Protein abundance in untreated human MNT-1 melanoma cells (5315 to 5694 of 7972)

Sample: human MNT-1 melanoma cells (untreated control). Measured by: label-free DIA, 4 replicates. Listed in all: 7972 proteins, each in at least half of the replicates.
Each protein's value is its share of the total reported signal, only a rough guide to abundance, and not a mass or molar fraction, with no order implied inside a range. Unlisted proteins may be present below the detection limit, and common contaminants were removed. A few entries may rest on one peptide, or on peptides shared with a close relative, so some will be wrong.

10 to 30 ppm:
- ABHD6 [Q9BV23]
- ACAD8 [Q9UKU7]
- ACOX3 [O15254]
- AKAP10 [O43572]
- AKAP13 [Q12802]
- ALKBH3 [Q96Q83]
- AMZ2 [Q86W34]
- ANKLE2 [Q86XL3]
- AP4M1 [O00189]
- AP4S1 [Q9Y587]
- APLF [Q8IW19]
- ARHGEF10 [O15013]
- ARHGEF12 [Q9NZN5]
- ARL15 [Q9NXU5]
- ARMCX2 [Q7L311]
- ATL1 [Q8WXF7]
- ATP11B [Q9Y2G3]
- AVL9 [Q8NBF6]
- BARGIN/SH3BP1 [Q6ZT62]
- BAZ1A [Q9NRL2]
- BRAF [P15056]
- BRD1 [O95696]
- BRD7 [Q9NPI1]
- BTN2A1 [Q7KYR7]
- C2orf76 [Q3KRA6]
- CCDC117 [Q8IWD4]
- CCDC127 [Q96BQ5]
- CCDC40 [Q4G0X9]
- CCDC59 [Q9P031]
- CCNA2 [P20248]
- CD46 [P15529]
- CDC42EP4 [Q9H3Q1]
- CDC6 [Q99741]
- CENPF [P49454]
- CEP55 [Q53EZ4]
- CHKB [Q9Y259]
- CHST14 [Q8NCH0]
- CHURC1 [Q8WUH1]
- COG3 [Q96JB2]
- CPNE8 [Q86YQ8]
- CROT [Q9UKG9]
- CRTC3 [Q6UUV7]
- CSNK1G1 [Q9HCP0]
- CTSF [Q9UBX1]
- CWC15 [Q9P013]
- DCAF6 [Q58WW2]
- DDA1 [Q9BW61]
- DEGS1 [O15121]
- DERPC [P0CG12]
- DHRS13 [Q6UX07]
- DHX35 [Q9H5Z1]
- DIPK2A [Q8NDZ4]
- DIS3L [Q8TF46]
- DIS3L2 [Q8IYB7]
- DLGAP4 [Q9Y2H0]
- DNAL1 [Q4LDG9]
- DOHH [Q9BU89]
- DPAGT1 [Q9H3H5]
- DPCD [Q9BVM2]
- DUS1L [Q6P1R4]
- DVL3 [Q92997]
- DYRK1A [Q13627]
- ECT2 [Q9H8V3]
- EDEM3 [Q9BZQ6]
- EIF2D [P41214]
- EMSY [Q7Z589]
- EP400 [Q96L91]
- EPHB4 [P54760]
- ETV3 [P41162]
- EZH2 [Q15910]
- FAAP100 [Q0VG06]
- FAM107B [Q9H098]
- FAM111A [Q96PZ2]
- FAM161A [Q3B820]
- FANCB [Q8NB91]
- FANCL [Q9NW38]
- FGD1 [P98174]
- FHOD1 [Q9Y613]
- FKBP7 [Q9Y680]
- FSTL1 [Q12841]
- GFOD2 [Q3B7J2]
- GNPAT [O15228]
- GRAMD1A [Q96CP6]
- GTPBP2 [Q9BX10]
- GUSB [P08236]
- HEATR5A [Q86XA9]
- HLCS [P50747]
- HPS3 [Q969F9]
- HPS5 [Q9UPZ3]
- HPS6 [Q86YV9]
- HRAS [P01112]
- HSD17B7 [P56937]
- HSPBAP1 [Q96EW2]
- IBA57 [Q5T440]
- IMPA2 [O14732]
- INPP5B [P32019]
- ISG15 [P05161]
- ITFG1 [Q8TB96]
- KCTD5 [Q9NXV2]
- KDM6A [O15550]
- KHDC4 [Q7Z7F0]
- KHDRBS3 [O75525]
- KIF18B [Q86Y91]
- L3MBTL2 [Q969R5]
- LACTB [P83111]
- LDLRAP1 [Q5SW96]
- LMF1 [Q96S06]
- LMO7 [Q8WWI1]
- LYRM2 [Q9NU23]
- LZTS1 [Q9Y250]
- MAD2L2 [Q9UI95]
- MANBAL [Q9NQG1]
- MAP3K7 [O43318]
- MECR [Q9BV79]
- MED13 [Q9UHV7]
- MED27 [Q6P2C8]
- MERTK [Q12866]
- MGAT2 [Q10469]
- MGAT4B [Q9UQ53]
- MGAT5 [Q09328]
- Mgu [P10746]
- MPDZ [O75970]
- MRPL42 [Q9Y6G3]
- MSI1 [O43347]
- MT-CO3 [P00414]
- MTCL1 [Q9Y4B5]
- MYO10 [Q9HD67]
- N4BP1 [O75113]
- NACC2 [Q96BF6]
- NCAPD3 [P42695]
- NCOA1 [Q15788]
- NDUFA1 [O15239]
- NFAT5 [O94916]
- NFKBIB [Q15653]
- NFKBIE [O00221]
- NFXL1 [Q6ZNB6]
- NME3 [Q13232]
- NRM [Q8IXM6]
- NSMAF [Q92636]
- NUDT15 [Q9NV35]
- OR1M1 [Q8NGA1]
- OSGIN1 [Q9UJX0]
- PAK4 [O96013]
- PANK3 [Q9H999]
- PARP12 [Q9H0J9]
- PAX3 [P23760]
- PCCA [P05165]
- PEF1 [Q9UBV8]
- PHF3 [Q92576]
- PI4K2B [Q8TCG2]
- PLCD3 [Q8N3E9]
- PLD1 [Q13393]
- PLEKHA2 [Q9HB19]
- PLS1 [Q14651]
- POLR3B [Q9NW08]
- PPCDC [Q96CD2]
- PPIP5K1 [Q6PFW1]
- PPM1M [Q96MI6]
- PPP1R18 [Q6NYC8]
- PPP1R21 [Q6ZMI0]
- PPP2R5A [Q15172]
- PRADC1 [Q9BSG0]
- PTPN3 [P26045]
- R3HDM1 [Q15032]
- RAB4B [P61018]
- RAB6C [Q9H0N0]
- RAD9A [Q99638]
- RAPGEF6 [Q8TEU7]
- RBIS [Q8N0T1]
- RBM24/RBM38 [Q9BX46]
- REEP3 [Q6NUK4]
- RFX1 [P22670]
- RHOB [P62745]
- RIOK1 [Q9BRS2]
- RIPK2 [O43353]
- RNF2 [Q99496]
- RNF220 [Q5VTB9]
- RSRC1 [Q96IZ7]
- RXRA [P19793]
- SDF4 [Q9BRK5]
- SDHAF3 [Q9NRP4]
- SHANK1 [Q9Y566]
- SIAE [Q9HAT2]
- SIL1 [Q9H173]
- SLC20A1 [Q8WUM9]
- SLC25A19 [Q9HC21]
- SLC35B1 [P78383]
- SLC35E1 [Q96K37]
- SLC41A3 [Q96GZ6]
- SLC6A8 [P48029]
- SLC7A2 [P52569]
- SP100 [P23497]
- SPC25 [Q9HBM1]
- SPECC1 [Q5M775]
- SPICE1 [Q8N0Z3]
- SRPX [P78539]
- SS18L1 [O75177]
- STX18 [Q9P2W9]
- TAB3 [Q8N5C8]
- TAOK2 [Q9UL54]
- TASOR [Q9UK61]
- TBC1D20 [Q96BZ9]
- THEM4 [Q5T1C6]
- THTPA [Q9BU02]
- TMEM147 [Q9BVK8]
- TMEM165 [Q9HC07]
- TMEM181 [Q9P2C4]
- TMEM201 [Q5SNT2]
- TNRC6A [Q8NDV7]
- TRAPPC6B [Q86SZ2]
- TREMBL:Q1RMK2 [Q1RMK2]
- TRIP11 [Q15643]
- TRMT61B [Q9BVS5]
- TRPT1 [Q86TN4]
- TSC22D2 [O75157]
- TTK [P33981]
- UBTD2 [Q8WUN7]
- USP16 [Q9Y5T5]
- USP22 [Q9UPT9]
- USP34 [Q70CQ2]
- VRK3 [Q8IV63]
- VWA5A [O00534]
- WDR24 [Q96S15]
- YBEY [P58557]
- YEATS4 [O95619]
- ZC3H8 [Q8N5P1]
- ZCCHC3 [Q9NUD5]
- ZFAND1 [Q8TCF1]
- ZMIZ1 [Q9ULJ6]
- ZNF277 [Q9NRM2]
- ZNF703 [Q9H7S9]
- ZNF768 [Q9H5H4]
- ZNHIT6 [Q9NWK9]

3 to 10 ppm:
- ABAT [P80404]
- ACSF2 [Q96CM8]
- ACTR1B [P42025]
- ACTR6 [Q9GZN1]
- ADAM17 [P78536]
- ADCY6 [O43306]
- AGPAT2 [O15120]
- AIRIM [Q9NX04]
- ALG10 [Q5BKT4]
- ALG9 [Q9H6U8]
- ALKBH2 [Q6NS38]
- ALKBH4 [Q9NXW9]
- AP5Z1 [O43299]
- APP [P05067]
- ARHGDIB [P52566]
- ASB3 [Q9Y575]
- ASB6 [Q9NWX5]
- ASXL2 [Q76L83]
- ATP11C [Q8NB49]
- ATP13A3 [Q9H7F0]
- AVEN [Q9NQS1]
- BBX [Q8WY36]
- BEND3 [Q5T5X7]
- BPTF [Q12830]
- BRWD1 [Q9NSI6]
- BSCL2 [Q96G97]
- BUD13 [Q9BRD0]
- C19orf47 [Q8N9M1]
- CAAP1 [Q9H8G2]
- CADPS2 [Q86UW7]
- CAMSAP2 [Q08AD1]
- CAV2 [P51636]
- CDAN1 [Q8IWY9]
- CDIP1 [Q9H305]
- CEBPB [P17676]
- CENPM [Q9NSP4]
- CFAP298 [P57076]
- CHD3 [Q12873]
- CIAO3 [Q9H6Q4]
- CMIP [Q8IY22]
- COA5 [Q86WW8]
- CRYBG3 [Q68DQ2]
- CTCF [P49711]
- CTSK [P43235]
- DCAF11 [Q8TEB1]
- DCLK2 [Q8N568]
- DGAT1 [O75907]
- DHX34 [Q14147]
- DNAJC21 [Q5F1R6]
- DYNC2I1 [Q8WVS4]
- ERVK-19/ERVK-25/ERVK-9/… [O71037]
- F13A1 [P00488]
- FASTKD3 [Q14CZ7]
- FBXO11 [Q86XK2]
- FBXO4 [Q9UKT5]
- FBXW11 [Q9UKB1]
- FCF1 [Q9Y324]
- FNBP1L [Q5T0N5]
- FSD1 [Q9BTV5]
- GLE1 [Q53GS7]
- GORAB [Q5T7V8]
- GPN3 [Q9UHW5]
- GRB10 [Q13322]
- IMPACT [Q9P2X3]
- INSR [P06213]
- KBTBD4 [Q9NVX7]
- KCTD1 [Q719H9]
- KDM5A [P29375]
- KIF1C [O43896]
- KIRREL1 [Q96J84]
- KLC4 [Q9NSK0]
- MAD2L1BP [Q15013]
- MAP1LC3A [Q9H492]
- MAP3K11 [Q16584]
- MAPK8 [P45983]
- MCC [P23508]
- MED18 [Q9BUE0]
- MED6 [O75586]
- MED9 [Q9NWA0]
- METTL15 [A6NJ78]
- MGRN1 [O60291]
- MIB1 [Q86YT6]
- MPHOSPH6 [Q99547]
- MTR [Q99707]
- MYCBP2 [O75592]
- NCOR2 [Q9Y618]
- NOL3 [O60936]
- NR2C2 [P49116]
- NSG1 [P42857]
- NUDT8 [Q8WV74]
- PAAT [Q9H8K7]
- PARP14 [Q460N5]
- PAXIP1 [Q6ZW49]
- POLR3K [Q9Y2Y1]
- PPTC7 [Q8NI37]
- PSEN1 [P49768]
- PXMP4 [Q9Y6I8]
- R3HCC1 [Q9Y3T6]
- RAB39B [Q96DA2]
- RAD18 [Q9NS91]
- RALGAPA1 [Q6GYQ0]
- RASA3 [Q14644]
- RASAL2 [Q9UJF2]
- RAVER2 [Q9HCJ3]
- RBCK1 [Q9BYM8]
- RBM15B [Q8NDT2]
- RFXAP [O00287]
- RNASET2 [O00584]
- RNF126 [Q9BV68]
- RNF31 [Q96EP0]
- RUSC1 [Q9BVN2]
- SIN3B [O75182]
- SKA1 [Q96BD8]
- SLC12A9 [Q9BXP2]
- SLC27A1 [Q6PCB7]
- SLC35C1 [Q96A29]
- SLC38A10 [Q9HBR0]
- SLC6A6 [P31641]
- SMARCA2 [P51531]
- SMIM7 [Q9BQ49]
- ST3GAL4 [Q11206]
- STARD3 [Q14849]
- STK11IP [Q8N1F8]
- STXBP4 [Q6ZWJ1]
- TBC1D10A [Q9BXI6]
- TLN2 [Q9Y4G6]
- TMEM50A [O95807]
- TMEM9 [Q9P0T7]
- TMSB10 [P63313]
- TVP23C/TVP23B [Q96ET8]
- UBAP1 [Q9NZ09]
- UQCR11 [O14957]
- USE1 [Q9NZ43]
- USP3 [Q9Y6I4]
- USP33 [Q8TEY7]
- USP6NL [Q92738]
- UXS1 [Q8NBZ7]
- VLDLR [P98155]
- VPS13D [Q5THJ4]
- WBP4 [O75554]
- ZDHHC3 [Q9NYG2]
- ZMYM2 [Q9UBW7]
- ZNF579 [Q8NAF0]
- ZNF609 [O15014]
- ZNF787 [Q6DD87]
- ZNFX1 [Q9P2E3]
- ZNRF2 [Q8NHG8]